# rsr-1, PWI domain-containing protein, Caenorhabditis elegans

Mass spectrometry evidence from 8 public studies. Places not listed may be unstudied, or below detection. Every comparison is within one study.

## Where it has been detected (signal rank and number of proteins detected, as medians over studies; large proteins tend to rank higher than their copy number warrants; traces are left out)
- gonad | rank 1800 of 2700 (1 study)
- young adult | rank 2500 of 5200 (2 studies, 2500 to 2600)
- whole animal | rank 3200 of 5500 (2 studies, 3100 to 3300)
- whole organism | rank 3000 of 4500 (2 studies, 2500 to 3500)

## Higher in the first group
- day 6 vs day 0, wild type [insoluble protein aggregates from Caenorhabditis elegans]: 4.1-fold (n=3)